# KIF3B (Kinesin-like protein) in Sus scrofa [A0A4X1SWH4]

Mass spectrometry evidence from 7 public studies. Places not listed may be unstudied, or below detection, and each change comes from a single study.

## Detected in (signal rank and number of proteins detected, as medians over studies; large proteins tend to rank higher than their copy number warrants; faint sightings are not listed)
- endometrium  #1600 of 5100 (1 study)
- cerebral cortex  #1600 of 4600 (1 study)
- granulosa cells  #1800 of 4300 (1 study)
- anterior pituitary cells  #2400 of 6400 (1 study)
- pituitary gland  #3000 of 6400 (1 study)
- caudate nucleus  #2900 of 5100 (1 study)
- pancreatic ductal organoids  #3900 of 8300 (1 study)
- lung  #4100 of 6100 (1 study)